Title: Small polar metabolites of skimmed human breast milk, reversed-phase LC-MS, positive ion mode

Fasting mothers pumped breast milk in the morning, and centrifugation was used to remove the cream layer and leave the skim fraction analysed here. The project asks how milk composition affects the infant gut microbiome and risk of obesity. In positive ion mode, reversed-phase LC-MS mainly picks up amino acids, choline derivatives, acylcarnitines and other small polar compounds.

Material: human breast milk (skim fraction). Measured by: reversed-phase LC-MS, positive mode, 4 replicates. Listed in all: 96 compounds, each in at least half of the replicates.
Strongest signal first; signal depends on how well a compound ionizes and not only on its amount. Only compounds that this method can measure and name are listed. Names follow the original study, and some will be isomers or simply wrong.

compound	found_in
Phosphocholine	4/4
Carnitine	4/4
Glycerophosphocholine	4/4
Creatine	4/4
Choline	4/4
Creatinine	4/4
Pantothenic acid	4/4
Disaccharide	4/4
Leucine	4/4
Isobutyrylcarnitine	4/4
Glutamine	4/4
Uric acid	4/4
Betaine	4/4
Phenylalanine	4/4
Glucosamine or Mannosamine	4/4
CAR 3:0	4/4
Proline	4/4
Hexose	4/4
Nicotinamide mononucleotide	4/4
Arginine	4/4
Isoleucine	4/4
Histidine	4/4
Hippuric acid	4/4
Spermidine	4/4
Isocytosine	4/4
Tryptophan	4/4
Cytidine	4/4
Methionine	4/4
Lactic acid	4/4
Nicotinamide	4/4
Pyridoxal	4/4
Trigonelline	4/4
Pyroglutamic acid	4/4
Deoxycarnitine	4/4
Methylhistidine	4/4
2-Aminoadipic acid or N-Methylglutamic acid	4/4
Urocanic acid	4/4
N1-Methyl-4-pyridone-5-carboxamide	4/4
Pipecolic acid	4/4
Threonine or Homoserine	4/4
Alanine or Sarcosine	4/4
Taurine	4/4
Spermine	4/4
Stachydrine	4/4
N-alpha-Acetyllysine	4/4
CMP	4/4
GABA	4/4
Guanine	4/4
Isovalerylcarnitine	4/4
Citrulline	4/4
Lysine	4/4
Aspartic acid	4/4
5-Aminolevulinic acid	4/4
Uridine	4/4
Serine	4/4
N1-Methyl-2-pyridone-5-carboxamide	4/4
Phosphate	4/4
Kynurenic acid	4/4
CAR 5:0;OH	4/4
Kynurenine	4/4
Glutathione disulfide	4/4
Cytosine	4/4
Glycine	4/4
Dihydrouracil	4/4
Ornithine	4/4
Hydroxyhippuric acid	4/4
Quinic acid	4/4
Cystine	4/4
Ergothioneine	4/4
CAR 8:0	4/4
2-Oxoglutaric acid	4/4
Xanthurenic acid	4/4
N-Acetylarginine	4/4
Leucylproline	4/4
4-Guanidinobutanoic acid	4/4
Quinolinic acid	4/4
Adenine	4/4
3'-CMP	4/4
LL-2,6-Diaminopimelic acid	4/4
Nicotinamide N-oxide	4/4
N-Acetylaspartic acid	4/4
2-Hydroxyglutaric acid	4/4
Cyclic ADP-ribose	4/4
3-Hydroxykynurenine	4/4
N-Formyl-5-hydroxykynurenamine	4/4
LPE 18:0	4/4
3-Ureidopropionic acid	4/4
Anthranilic acid	4/4
5-Hydroxytryptophan	4/4
LPE 18:1	4/4
Cystathionine	3/4
LPE 22:6	4/4
LPC 18:2	4/4
Glycocholic acid	4/4
Glycodeoxycholic acid	2/4
Glycochenodeoxycholic acid	2/4

The aqueous phase of milk holds most of its choline, and phosphocholine, carnitine and glycerophosphocholine rank at the top, followed by creatine and choline. Trigonelline and stachydrine, both plant-derived, likely come from the mothers' diet.